**Cfap206 – Cilia- and flagella-associated protein 206, Mus musculus [Q6PE87]**

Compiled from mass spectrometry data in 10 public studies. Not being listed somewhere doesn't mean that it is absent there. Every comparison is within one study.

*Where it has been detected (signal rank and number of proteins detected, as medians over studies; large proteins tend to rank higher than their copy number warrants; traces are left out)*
sperm | rank 1700 of 4600 (2 studies, 1600 to 1700)
round spermatids | rank 2000 of 6100 (2 studies, 1500 to 2400)
testis | rank 2800 of 5500 (4 studies, 710 to 3300)
spermatocytes | rank 4200 of 7000 (1 study)

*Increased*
sorted male germ cells from mouse testis; round spermatids vs late diplotene spermatocytes: 3.6x (n=3)

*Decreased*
testes of adult mice; Mov10l1 conditional knockout vs littermate control: 4.2x (n=5)
testis of six-week-old male C57 mice; NHWD870 (4 mg/kg, 3 weeks) vs untreated: 1.4x (n=3)

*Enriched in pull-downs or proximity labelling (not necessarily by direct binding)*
anti-Cfap206 immunoprecipitates from mouse testis; wild-type testis anti-Cfap206 pull-down vs Cfap206 knockout testis pull-down: 2100x (n=3)